## Homo sapiens PKMYT1 (Membrane-associated tyrosine- and threonine-specific cdc2-inhibitory kinase) [Q99640]

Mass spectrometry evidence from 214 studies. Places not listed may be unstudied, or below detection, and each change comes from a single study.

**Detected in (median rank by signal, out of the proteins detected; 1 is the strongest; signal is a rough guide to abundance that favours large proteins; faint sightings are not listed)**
  ovarian tumor | #2000 of 8900 (1 study)
  T-REx-293 cells | #2000 of 8900 (1 study)
  PEO1 cells | #1900 of 6300 (1 study)
  EBC-1 cells | #2100 of 7100 (1 study)
  OE33 cells | #2200 of 5500 (1 study)
  K029A cells | #2400 of 6300 (1 study)
  PC-3 cells | #2600 of 7000 (2 studies, 1400 to 3700)
  HL-60 cells | #1900 of 3800 (1 study)
  OV231 cells | #2700 of 7200 (1 study)
  MFM223 and MDA-MB-231 cells | #2800 of 6900 (1 study)
  SNU-C5 cells (Homo sapiens with Escherichia coli) | #3200 of 9100 (1 study)
  D283 Med cells | #3300 of 9600 (1 study)
  SNU-C5 cells | #3000 of 8000 (1 study)
  22Rv1 cells | #2600 of 5400 (4 studies, 1900 to 3300)
  SEM cells | #3400 of 8100 (1 study)
  K562 cells | #3200 of 7000 (15 studies, middle half 2700 to 4200)
  A673 cells | #3100 of 6300 (1 study)
  HEK293A cells | #2600 of 4400 (1 study)
  Flp-In T-REx 293 cells | #3600 of 8300 (1 study)
  cultured breast cell line | #3400 of 6900 (1 study)
  HaCaT cells | #3700 of 8400 (3 studies, 3700 to 6000)
  HAP1 cells | #3500 of 7100 (7 studies, 3100 to 4400)
  CD4+ T cells | #3600 of 7700 (1 study)
  MCF7 cells | #3700 of 7800 (10 studies, middle half 2500 to 4100)
  RPE-1 cells | #2900 of 4600 (1 study)
  HK-2 cells | #3000 of 4600 (2 studies, 2800 to 3200)
  cultured cancer cells | #4100 of 8300 (1 study)
  HEK293T cells | #3800 of 7200 (10 studies, middle half 2800 to 4800)
  H460 cells | #3700 of 6500 (1 study)
  U2OS cells | #4100 of 8000 (4 studies, 3400 to 6800)
  hESC-derived organoids | #3900 of 7200 (1 study)
  A549-ACE2 cells | #3700 of 6300 (1 study)
  MD55A3 cells | #4000 of 7700 (1 study)
  BT-20 cells | #4200 of 8100 (1 study)
  HCT116 cells | #4100 of 7500 (10 studies, middle half 3700 to 4500)
  A549-ACE2 cells (Homo sapiens with Severe acute respiratory syndrome coronavirus 2) | #3800 of 6300 (1 study)
  NCI-H929 cells | #4400 of 8500 (1 study)
  SUM159PT cells | #4000 of 7200 (1 study)
  NALM-6 cells | #4300 of 8100 (1 study)
  CD8+ CAR-T cells | #3900 of 6400 (1 study)
  HT-29 cells | #4500 of 8300 (4 studies, 4200 to 6300)
  A375 cells | #4600 of 8500 (2 studies)
  MAST109 cells | #4700 of 8700 (1 study)
  RKO cells | #4300 of 7300 (3 studies, 4100 to 4300)
  Ramos cells | #4200 of 6800 (1 study)
  Panc-1 cells | #4200 of 6800 (4 studies, 3200 to 5700)
  BJ-5ta cells | #4100 of 6400 (1 study)
  induced pluripotent stem cells | #4500 of 7900 (8 studies, middle half 3900 to 5000)
  MOLT-4 cells | #4000 of 6100 (1 study)
  Mast97 cells | #4800 of 8700 (1 study)
  KCNR cells | #4800 of 8700 (1 study)
  SW480 cells | #4800 of 8800 (2 studies, 4800 to 4900)
  SU.86.86 cells | #4600 of 7900 (1 study)
  NCI-H2030 cells | #4600 of 7900 (1 study)
  MOLM-13 cells | #4200 of 6600 (2 studies, 2500 to 5900)
  GP2d cells | #4100 of 6200 (1 study)
  SK-MEL-28 cells | #5400 of 11000 (1 study)
  LS1034 cells | #4700 of 7900 (1 study)
  HaCaT cells (Homo sapiens with Human alphaherpesvirus 1) | #4000 of 5800 (1 study)
  JJN-3 cells | #4800 of 8400 (1 study)
  UT-7 cells | #4000 of 5900 (1 study)
  T47D cells | #4100 of 5900 (1 study)
  A549 cells | #4700 of 8000 (3 studies, 4300 to 5100)
  LS180 cells | #5500 of 11000 (1 study)
  A431 cells | #4700 of 7900 (1 study)
  MCF7 and T47D cells | #4600 of 7400 (1 study)
  1321N1 cells | #5500 of 11000 (1 study)
  embryonic stem cells | #4500 of 7200 (3 studies, 3800 to 5400)
  KYSE-270 cells | #4900 of 8300 (1 study)
  Jurkat cells | #4800 of 8000 (4 studies, 4700 to 4900)
  Huh7 cells (Homo sapiens with MERS coronavirus) | #4500 of 6900 (1 study)
  N/TERT-1 keratinocytes | #4500 of 6900 (1 study)
  KG-1 cells | #4200 of 6000 (1 study)
  fibroblasts | #4700 of 7500 (2 studies, 4500 to 5000)
  BE(2)-C cells | #4700 of 7400 (1 study)
  OV81.2 cells | #4700 of 7200 (1 study)
  SH-SY5Y cells | #5100 of 8700 (3 studies, 5100 to 5500)
  MEL202 R625G-DEG cells | #4900 of 7900 (1 study)
  prostate cancer cells | #5400 of 9600 (1 study)
  Huh7 cells | #5300 of 9000 (2 studies, 4400 to 6100)
  MIA PaCa-2 cells | #4800 of 7300 (2 studies, 3900 to 5700)
  DLD-1 cells | #5400 of 9300 (2 studies, 4800 to 6000)
  MelJuSo cells | #4600 of 6700 (1 study)
  HEK293 cells | #4900 of 7700 (12 studies, middle half 4200 to 5300)
  OVCAR-8 cells | #4500 of 6600 (1 study)
  NCI-H1975 cells | #5000 of 7900 (1 study)
  fibroblasts (Homo sapiens with Murine respirovirus) | #4900 of 7300 (1 study)
  embryoid bodies | #5600 of 9500 (1 study)
  lymphoma cell lines | #5500 of 9100 (1 study)
  BLM cells | #5100 of 7700 (1 study)
  trophectoderm-like cells | #5400 of 8600 (1 study)
  A549 cells (Homo sapiens with Influenza A virus) | #5400 of 8600 (1 study)
  HT-1080 cells | #5600 of 8900 (1 study)
  MDA-MB-231 cells | #5100 of 7500 (2 studies, 3800 to 6400)
  SK-MEL-2 cells | #5300 of 8000 (1 study)
  SK-N-BE(2) cells | #5300 of 7600 (1 study)
  iPSC-derived cardiomyocytes | #6400 of 11000 (1 study)
  MDA-MB-468 cells | #6400 of 11000 (1 study)
  OVCAR-3 cells | #5900 of 8700 (2 studies, 5100 to 6600)
  foreskin fibroblasts | #6000 of 8800 (1 study)

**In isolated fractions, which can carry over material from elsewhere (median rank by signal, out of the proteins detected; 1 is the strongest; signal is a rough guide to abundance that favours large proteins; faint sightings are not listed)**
  SUM159PT cells, lipid droplets | #49 of 620 (1 study)
  SHEP21N cells, membranes | #820 of 3200 (1 study)
  HEK293T cells, REEP5-positive ER membrane vesicles | #900 of 3700 (1 study)
  HEK293 cells, mitochondria | #1400 of 7000 (2 studies, 1100 to 1700)

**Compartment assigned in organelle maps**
  endoplasmic reticulum | U2OS cells, HEK293 cells, CFBE41o- cells

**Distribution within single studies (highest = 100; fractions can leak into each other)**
  HCC1954 cells 100, HCC70 cells 75, LCC2 cells 73, MCF7 cells 61, down to HCC1187 cells 41
  MDA-MB-453 cells 100, BT-549 cells 64, HCC1937 cells 61, MDA-MB-468 cells 50, down to SUM185PE cells 33
  PNT2 cells membranes 100, SK-BR-3 cells membranes 36
  induced pluripotent stem cells 100
  CAL-33 cells 100, Jurkat cells 52, HEK293T cells 45, SK-N-AS cells 21
  K562 cells 100, MCF7 cells 57, NCI-H2030 cells 42, A431 cells 40, down to LPS141 cells 12
  K562 cells 100, NOMO-1 cells 29, MOLM-16 cells 25
  fractions of HEK293T cells: REEP5-positive ER membrane vesicles 100, microsomes 18, whole 6
  fractions of HEK293T cells: SEC61b-positive ER membrane vesicles 100, microsomes 34, whole 23

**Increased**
  thalidomide-degrader-resistant vs parental [human A1847 ovarian cancer cells]: 1.6× (n=4)
  EBV infection (4 days) vs uninfected [primary B cells isolated from human peripheral blood and cultured]: 12× (n=3)
  EBV infection (7 days) vs uninfected [primary B cells isolated from human peripheral blood and cultured]: 10× (n=3)
  EBV infection (14 days) vs uninfected [primary B cells isolated from human peripheral blood and cultured]: 7.7× (n=3)
  EBV infection (28 days) vs uninfected [primary B cells isolated from human peripheral blood and cultured]: 5.9× (n=3)
  BRG1 knockout after 8 months vs early time point [human HCT116 colorectal cancer cells]: 1.5× (n=2)
  GTPBP8 knockout vs wild type [mitochondria isolated from human HEK293 cells]: 1.9× (n=3)
  chronic heat stress 39 °C for 4 days vs 37 °C, Hsp90β knockout [human HEK293T cells]: 3.9× (n=3)
  NCGC-6782 (1 µM, 24 h) vs DMSO [human HT-1080 cells]: 2.3× (n=4)
  6 h (S phase) vs 0 h after release from palbociclib arrest [human hTERT-RPE-1 cells synchronised with palbociclib]: 1.6× (n=2)
  10 h (G2) vs 0 h after release from palbociclib arrest [human hTERT-RPE-1 cells synchronised with palbociclib]: 2× (n=2)
  15 h (M/early G1) vs 0 h after release from palbociclib arrest [human hTERT-RPE-1 cells synchronised with palbociclib]: 2.2× (n=2)
  FAM134A/B/C, TEX264 and CCPG1 quintuple knockout vs wild type [day-12 induced neurons derived from human H9 embryonic stem cells]: 1.8× (n=3)
  CCPG1 loss added to FAM134A/B/C and TEX264 quadruple knockout (quintuple vs quadruple knockout) [day-12 induced neurons derived from human H9 embryonic stem cells]: 1.4× (n=3)
  iPSC 201B7 vs parental dermal fibroblasts [human induced pluripotent stem cells 201B7 vs human dermal fibroblasts HDF1388 in culture]: 4.5× (n=3)
  passage 0 vs day 17 of differentiation [human induced pluripotent stem cells differentiated into keratinocytes in culture]: 2.2× (n=5)
  ATP6V1E1 knockdown vs non-targeting control [lysosomes isolated by Lyso-IP from human K562 CRISPRi cells (total lysosomal extract)]: 1.5× (n=3)
  squamous cell carcinoma vs adenocarcinoma [early-stage non-small cell lung cancer tumours]: 1.3× (n=32)
  large cell carcinoma vs adenocarcinoma [early-stage non-small cell lung cancer tumours]: 1.3× (n=22)
  Plasmax vs DMEM culture medium [human MDA-MB-231BR breast cancer cells]: quantified only in Plasmax (n=3)
  CD44 siRNA knockdown vs control [human MDA-MB-468 breast cancer cells]: 1.5× (n=3)
  5 uM brequinar (24 h) vs DMSO [human PaTu-8988T pancreatic cancer cells]: 1.4× (n=3)
  JNJ-64619178 plus indisulam (96 h) vs DMSO [human PSN1 pancreatic cancer cells]: 1.8× (n=8)
  temozolomide for 6 days vs untreated [human U251 glioblastoma cells under continuous temozolomide treatment]: 1.8× (n=5)
  DON plus prostratin vs untreated [human U937 promonocytic cells]: 1.3× (n=3)

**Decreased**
  6 Gy irradiation (48 h) vs untreated, in PBRM1 knockout cells [human 1BR3-hTERT immortalized fibroblasts]: 3.4× (n=2)
  PeS-9 (4 µM, 48 h) vs DMSO vehicle [human 22Rv1 prostate cancer cells]: quantified only in DMSO 48 h (n=3)
  ITM2B knockdown vs control [migrasomes purified from human 786-O renal carcinoma cells]: 1.6× (n=3)
  vemurafenib (24 h) vs untreated [human A375 melanoma cells]: quantified only in untreated (n=3)
  CR-1-31-B (10 nM, 36 h) vs DMSO [human A375 melanoma cells]: 1.6× (n=4)
  BRAF-inhibitor-resistant A375R vs parental A375, both DMSO-treated [BRAF-inhibitor-resistant human A375R melanoma cells selected with PLX4032 vs human A375 melanoma cells]: 2.1× (n=4)
  LPS (24 h) vs untreated [differentiated polarized monolayers of human ARPE-19 cells]: 1.5× (n=3)
  cortical organoids (IDMA medium) vs undifferentiated iPSCs [10-week cortical organoids differentiated from human induced pluripotent stem cells vs human induced pluripotent stem cells (UCLiOO017-A-1 line)]: quantified only in iPSC (n=3)
  covalent PIN1 inhibitor CL41 vs DMSO [cultured human cells]: 1.7× (n=2)
  covalent PIN1 inhibitor CL71 vs DMSO [cultured human cells]: 1.5× (n=2)
  Torin vs DMSO [cultured human cells (FamC set)]: 1.4× (n=4)
  Torin vs DMSO [cultured human cells (FamB set)]: 1.5× (n=4)
  GC7 vs untreated [human DU145 prostate cancer cells]: 1.9× (n=3)
  embryoid body differentiation vs undifferentiated stem cells [embryoid bodies differentiated from human H9 embryonic stem cells vs human H9 embryonic stem cells]: 1.4× (n=3)
  gefitinib-resistant HCC827/GR vs parental HCC827 [human HCC827 lung adenocarcinoma cells]: quantified only in HCC827 parental (n=3)
  TGFB1 (10 ng/mL, 48 h) vs untreated [human HCCLM3 hepatocellular carcinoma cells]: 2.4× (n=3)
  auxin-induced UPF1 depletion (15 h) vs DMSO [human HCT116 cells with auxin-inducible degron-tagged UPF1]: 1.6× (n=5)
  auxin-induced UPF1 depletion (18 h) vs DMSO [human HCT116 cells with auxin-inducible degron-tagged UPF1]: 1.8× (n=5)
  auxin-induced UPF1 depletion (24 h) vs DMSO [human HCT116 cells with auxin-inducible degron-tagged UPF1]: 2.6× (n=4)
  indisulam (24 h) vs DMSO [human HCT116 cells]: 1.7× (n=6)
  COX6B1 knockout vs wild type [human HEK293 cells]: 1.5× (n=3)
  chronic heat stress 39 °C for 1 day vs 37 °C, wild type [human HEK293T cells]: 2.3× (n=3)
  chronic heat stress 39 °C for 4 days vs 37 °C, wild type [human HEK293T cells]: 1.8× (n=3)
  chronic heat stress 39 °C for 1 day vs 37 °C, Hsp90α knockout [human HEK293T cells]: 2× (n=3)
  chronic heat stress 39 °C for 4 days vs 37 °C, Hsp90α knockout [human HEK293T cells]: 1.7× (n=3)
  miR-34a vs negative control siRNA [human HEK293T cells]: 1.4× (n=5)
  abasic-modified miR-34a vs negative control siRNA [human HEK293T cells]: 1.3× (n=5)
  venetoclax-azacitidine resistant subline vs parental [human HL-60 acute myeloid leukemia cells]: 2.5× (n=4)
  PHD2 and GSTP1 double knockout vs control [human HT29 colorectal cancer cells]: 2.2× (n=3)
  replicative senescent vs proliferative [NP-40-insoluble fraction of human IMR90 lung fibroblasts]: 2.5× (n=4)
  replicative senescent vs proliferative, both ATP-supplemented [NP-40-insoluble fraction of human IMR90 lung fibroblasts]: 2.5× (n=4)
  replicative senescent vs proliferative [total lysate of human IMR90 lung fibroblasts]: 2.1× (n=4)
  Inflachromene (5 days) vs untreated [proliferative early-passage human IMR90 lung fibroblasts]: quantified only in untreated (n=3)
  DMAG-17 (3 days) vs untreated [proliferative early-passage human IMR90 lung fibroblasts]: 3.2× (n=3)
  hydrogen peroxide (2 h, lysed 24 h later) vs untreated [proliferative early-passage human IMR90 lung fibroblasts]: 2.2× (n=3)
  replicative senescence vs proliferative cells [human IMR90 lung fibroblasts]: 2.2× (n=4)
  replicative senescence vs proliferative [human IMR90 lung fibroblasts]: 1.5× (n=4)
  Ngn2-induced neurons (18 days) vs hiPSCs [human hiPSC-derived Ngn2-induced neurons vs human hiPSCs]: quantified only in hiPSC (n=2)
  day 1 vs day 0 of neuronal differentiation [H9 human embryonic stem cells differentiating into induced neurons by NGN2 induction]: 1.3× (n=2)
  day 2 vs day 0 of neuronal differentiation [H9 human embryonic stem cells differentiating into induced neurons by NGN2 induction]: 1.6× (n=2)
  day 4 vs day 0 of neuronal differentiation [H9 human embryonic stem cells differentiating into induced neurons by NGN2 induction]: 3.4× (n=2)
  day 6 vs day 0 of neuronal differentiation [H9 human embryonic stem cells differentiating into induced neurons by NGN2 induction]: 3.1× (n=2); this study has 3 more such comparisons
  day 7 of neuronal induction vs undifferentiated iPSCs [human iPSC-derived cells carrying doxycycline-inducible NGN2, cultured feeder-free]: quantified only in iPSC (n=3)
  day 14 of neuronal induction vs undifferentiated iPSCs [human iPSC-derived cells carrying doxycycline-inducible NGN2, cultured feeder-free]: quantified only in iPSC (n=3)
  day 17 of differentiation vs day 0 [human induced pluripotent stem cells differentiated into keratinocytes in culture]: 2.5× (n=5)
  day 3 of neuronal differentiation vs undifferentiated iPSCs [human KOLF2.1J iPSCs differentiated into neurons in culture]: 1.9× (n=5)
  day 10 of neuronal differentiation vs undifferentiated iPSCs [human KOLF2.1J iPSCs differentiated into neurons in culture]: quantified only in day 0 (n=5)
  day 14 of neuronal differentiation vs undifferentiated iPSCs [human KOLF2.1J iPSCs differentiated into neurons in culture]: 19× (n=5)
  day 21 of neuronal differentiation vs undifferentiated iPSCs [human KOLF2.1J iPSCs differentiated into neurons in culture]: quantified only in day 0 (n=5)
  day 28 of neuronal differentiation vs undifferentiated iPSCs [human KOLF2.1J iPSCs differentiated into neurons in culture]: quantified only in day 0 (n=5)
  day 11 of differentiation vs day 0 iPSCs [human Ff-I01 iPSCs differentiated into hepatocyte-like cells in 2D culture]: 1.9× (n=3)
  day 13 of differentiation vs day 0 iPSCs [human Ff-I01 iPSCs differentiated into hepatocyte-like cells in 2D culture]: 3.9× (n=3)
  day 17 of differentiation vs day 0 iPSCs [human Ff-I01 iPSCs differentiated into hepatocyte-like cells in 2D culture]: 3.7× (n=2)
  day 21 of differentiation vs day 0 iPSCs [human Ff-I01 iPSCs differentiated into hepatocyte-like cells in 2D culture]: 4.7× (n=3)
  PMA vs untreated, in SNORD127-inactivated cells [human K562 cells with SNORD127 gene inactivated]: 1.6× (n=3)
  PMA vs untreated, in SNORD98-inactivated cells [human K562 cells with SNORD98 gene inactivated]: 1.6× (n=4)
  PMA vs untreated, in SNORD91A-inactivated cells [human K562 cells with SNORD91A gene inactivated]: 1.8× (n=4)
  heat shock (2 h recovery) vs mock shock [NP-40-soluble proteins of human K562 cells]: 1.3× (n=3)
  heat shock (3 h recovery) vs mock shock [NP-40-soluble proteins of human K562 cells]: 1.3× (n=3)
  CDS2 knockout vs control sgRNA [human K562 leukemia cells]: 1.9× (n=4)
  compound T (48 h) vs DMSO [human LNCaP cells]: 1.9× (n=3)
  CL1-5 cell line vs CL1-0 cell line [membrane proteins from human lung adenocarcinoma cell lines]: 1.5× (n=3)
  STARD7 shRNA knockdown vs control shRNA [human MCF7 breast cancer cells]: 3.5× (n=3)
  long-term estrogen-deprived (LTED) cells in their own estrogen-free medium vs parental cells in normal medium [human MCF7 breast cancer cells]: 1.8× (n=3)
  tamoxifen-resistant (TAMR) cells with 4-hydroxytamoxifen vs parental cells in normal medium [human MCF7 breast cancer cells]: 1.5× (n=3)
  palbociclib (7 days) vs DMSO, in serum-containing medium [human MDA-MB-231 breast cancer cells]: 2.3× (n=2)
  palbociclib (7 days) vs DMSO, serum-free medium for the last 24 h [human MDA-MB-231 breast cancer cells]: 1.9× (n=3)
  palbociclib (24 h) vs DMSO [human MM.1S multiple myeloma cells]: 3× (n=2)
  ALKAL2 with lorlatinib vs ALKAL2 alone, 24 h [human NB1 neuroblastoma cells]: 1.5× (n=2)
  IFN-γ (48 h) vs no IFN-γ, both with PTP4A1 siRNA [human NCI-H1944 lung adenocarcinoma cells]: 1.9× (n=3)
  doxycycline-induced CDS2 knockout vs DMSO vehicle [human OMM2.5 uveal melanoma cells expressing Cas9 with a doxycycline-inducible CDS2 sgRNA]: 3.7× (n=3)
  RMC-7977 (24 h) vs DMSO [human PANC-1 pancreatic cancer cells]: 2.2× (n=3)
  RMC-7977 (168 h) vs DMSO [human PANC-1 pancreatic cancer cells]: 2× (n=3)
  differentiation for 10 days vs undifferentiated, wild type [human SH-SY5Y neuroblastoma cells]: quantified only in WT undifferentiated (n=3)
  10-fold excess cysteine vs complete medium (24 h) [human SKBR3 cells]: 2.2× (n=3)
  500 nM decitabine vs untreated [human SKOV3-IP1 ovarian cancer cells]: quantified only in control (n=3)
  hypoxia vs normoxia, both at pH 7.4 [human SW1222 colorectal cancer cells]: 1.7× (n=3)
  hypoxia vs normoxia, both at pH 6.4 [human SW1222 colorectal cancer cells]: 2.8× (n=3)
  acidic pH 6.4 vs pH 7.4, both in hypoxia [human SW1222 colorectal cancer cells]: 1.5× (n=3)
  EL133 vs DMSO [human U2OS cells]: 1.8× (n=4)
  Bardoxolone vs DMSO [human U2OS cells]: 2.2× (n=4)
  TBXT-inhibiting DARPin D4 vs control DARPin E3_5, both with non-targeting sgRNA [human UM-Chor1 chordoma cells expressing Cas9]: 2.8× (n=3)
  TBXT-inhibiting DARPin D4 vs control DARPin E3_5, both with IGFBP3 knockout [human UM-Chor1 chordoma cells expressing Cas9]: 4.1× (n=3)
  aging vs control [human WI-38 fibroblast cells]: 11×

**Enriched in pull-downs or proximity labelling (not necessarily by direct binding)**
  PLK1-3HA pull-down vs control pull-down [anti-HA pull-downs from human cultured cells arrested in mitosis with nocodazole and treated with BI-2536]: 15× (n=6)
  ER-tag anti-HA IP vs control-tag IP [human HEK293T cells expressing EMC3-mScarlet epitope-tag constructs]: quantified only in ER IP (n=3)
  TurboID-TMEM120A vs TurboID-NES [streptavidin pull-downs from ER membrane fractions of human HEK293T cells treated with oleic acid]: 11× (n=3)
  1 µM XO44 probe vs no probe (DMSO only) [XO44 probe pull-downs from human MV4-11 cells]: quantified only in Probe only (n=2)
  TurboID-TRIM52 pull-down vs TurboID-EGFP pull-down, both untreated [streptavidin pull-downs of biotinylated proteins from human RKO cells expressing TurboID-TRIM52 vs streptavidin pull-downs of biotinylated proteins from human RKO cells expressing TurboID-EGFP]: quantified only in TRIM52 untreated (n=3)

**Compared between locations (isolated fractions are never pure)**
  microsomes vs cell lysate [human HEK293T cells expressing cleavable epitope-tagged REEP5]: 2.6× higher (n=3)
  microsomes vs cell lysate [human HEK293T cells expressing cleavable epitope-tagged SEC61b]: 1.3× higher (n=3)
  HUVECs vs iPSCs [Homo sapiens]: quantified only in iPSC (n=3)

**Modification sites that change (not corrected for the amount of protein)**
  K163 ubiquitination (GlyGly-Lys) (Q99640): SARS-CoV-2 infection (24 h) vs mock [human A549-ACE2 cells]: quantified only in SARS-CoV-2 24 h (n=4)
  S120 phosphorylation (Q99640): vvDD-IL2 vaccinia virus infection vs mock [human PANC-1 pancreatic carcinoma cells]: 1.5× lower (n=4)
  S141 phosphorylation (Q99640): 30 min anti-IgM stimulation vs unstimulated, both with DMSO solvent [human BL-2 Burkitt lymphoma cells]: 1.4× lower (n=2)
  S143 phosphorylation (Q99640): 30 min anti-IgM stimulation vs unstimulated, both with DMSO solvent [human BL-2 Burkitt lymphoma cells]: 1.3× lower (n=2)
  S143 phosphorylation (Q99640): MRTX1257 (24 h) vs DMSO [human NCI-H358 lung cancer cells]: 1.7× lower (n=4)
  S143 phosphorylation (Q99640): vvDD-IL2 vaccinia virus infection vs mock [human PANC-1 pancreatic carcinoma cells]: 1.3× lower (n=4)
  S160 phosphorylation (Q99640): 30 min anti-IgM stimulation vs unstimulated, both with DMSO solvent [human BL-2 Burkitt lymphoma cells]: 4× lower (n=2)
  S160 phosphorylation (Q99640): MRTX1257 (24 h) vs DMSO [human MIA PaCa-2 pancreatic cancer cells]: 1.6× lower (n=4)
  S160 phosphorylation (Q99640): cisplatin for 24 h vs untreated, V5 control cells [human OVCAR5 ovarian cancer cells]: 5× lower (n=4)
  S160 phosphorylation (Q99640): cisplatin for 24 h vs untreated, V5-CT45 cells [human OVCAR5 ovarian cancer cells]: 2.9× lower (n=4)
  S160 phosphorylation (Q99640): vvDD-IL2 vaccinia virus infection vs mock [human PANC-1 pancreatic carcinoma cells]: 1.6× lower (n=4)
  S160 phosphorylation (Q99640): copanlisib (24 h) vs vehicle control (24 h) [human pancreatic ductal adenocarcinoma cells]: 1.9× lower (n=3)
  S160 phosphorylation (Q99640): copanlisib plus subasumstat (24 h) vs vehicle control (24 h) [human pancreatic ductal adenocarcinoma cells]: 2× lower (n=3)
  S160 phosphorylation (Q99640): 4 days vs 0 min of differentiation [human pluripotent stem cells differentiating into cerebral organoids]: 1.5× lower (n=4)
  S160 phosphorylation (Q99640): 8 days vs 0 min of differentiation [human pluripotent stem cells differentiating into cerebral organoids]: 1.5× lower (n=4)
  S40 phosphorylation (Q99640): vvDD-IL2 vaccinia virus infection vs mock [human PANC-1 pancreatic carcinoma cells]: 2.3× lower (n=4)
  S40 phosphorylation (Q99640): DYRK1A(WT)-SFB overexpression vs parental [human RPE-1 retinal pigment epithelial cells]: 5.2× lower (n=4)
  S40 phosphorylation (Q99640): kinase-dead DYRK1A(K188R)-SFB vs wild-type DYRK1A-SFB overexpression [human RPE-1 retinal pigment epithelial cells]: 4.5× higher (n=4)
  S40 phosphorylation (Q99640): 8 days vs 0 min of differentiation [human pluripotent stem cells differentiating into cerebral organoids]: 1.6× lower (n=4)
  S469 phosphorylation (Q99640): RICTOR shRNA vs scrambled shRNA, both not irradiated [human ACHN kidney cancer cells with RICTOR shRNA vs human ACHN kidney cancer cells with scrambled shRNA]: 2.3× higher (n=4)
  S469 phosphorylation (Q99640): 10% serum (10 min) vs untreated [human HaCaT cells]: 2.2× lower (n=4)
  S469 phosphorylation (Q99640): 10 µM ALGERNON (72 h) vs untreated [human U251 glioblastoma cells]: 2× higher (n=4)
  S473 phosphorylation (Q99640): 10% serum (10 min) vs untreated [human HaCaT cells]: 98× lower (n=4)
  S479 phosphorylation (Q99640): glucagon vs vehicle [human hepatocellular carcinoma cells, phosphopeptide-enriched]: 2.7× higher (n=4)
  S479 phosphorylation (Q99640): cisplatin for 24 h vs untreated, V5-CT45 cells [human OVCAR5 ovarian cancer cells]: 1.7× lower (n=4)
  S50 phosphorylation (Q99640): cisplatin for 24 h vs untreated, V5 control cells [human OVCAR5 ovarian cancer cells]: 2.8× lower (n=4)
  S50 phosphorylation (Q99640): cisplatin for 24 h vs untreated, V5-CT45 cells [human OVCAR5 ovarian cancer cells]: 2.9× lower (n=4)
  S50 phosphorylation (Q99640): DYRK1A(WT)-SFB overexpression vs parental [human RPE-1 retinal pigment epithelial cells]: 3.5× lower (n=4)
  S50 phosphorylation (Q99640): kinase-dead DYRK1A(K188R)-SFB vs wild-type DYRK1A-SFB overexpression [human RPE-1 retinal pigment epithelial cells]: 3.1× higher (n=4)
  S94 phosphorylation (Q99640): HBSS starvation (1 h) vs fed DMEM [human A549 cells]: 2.3× lower (n=6)
  T455 phosphorylation (Q99640): MRTX1257 (24 h) vs DMSO [human NCI-H358 lung cancer cells]: 1.7× lower (n=4)
  T455 phosphorylation (Q99640): MRTX1257 (24 h) vs DMSO [human MIA PaCa-2 pancreatic cancer cells]: 1.9× lower (n=4)
  T455 phosphorylation (Q99640): copanlisib plus subasumstat (24 h) vs vehicle control (24 h) [human pancreatic ductal adenocarcinoma cells]: 2.6× lower (n=3)
  T455 phosphorylation (Q99640): DYRK1B-SFB overexpression (doxycycline, 36 h) vs DYRK1B control line [human RPE1 epithelial cells]: 1.4× lower (n=2)
  T455 phosphorylation (Q99640): DYRK1A(WT)-SFB overexpression vs parental [human RPE-1 retinal pigment epithelial cells]: 8.2× lower (n=4)
  T455 phosphorylation (Q99640): kinase-dead DYRK1A(K188R)-SFB vs wild-type DYRK1A-SFB overexpression [human RPE-1 retinal pigment epithelial cells]: 7.9× higher (n=4)
  T455 phosphorylation (Q99640): 4 days vs 0 min of differentiation [human pluripotent stem cells differentiating into cerebral organoids]: 1.8× lower (n=4)
  T455 phosphorylation (Q99640): 8 days vs 0 min of differentiation [human pluripotent stem cells differentiating into cerebral organoids]: 1.9× lower (n=4)
  T455 phosphorylation (Q99640): MRTX1257 (24 h) vs DMSO [human SW837 colorectal cancer cells]: 1.7× lower (n=4)
  T455 phosphorylation (Q99640): MRTX1257 (72 h) vs DMSO [human SW837 colorectal cancer cells]: 2× lower (n=4)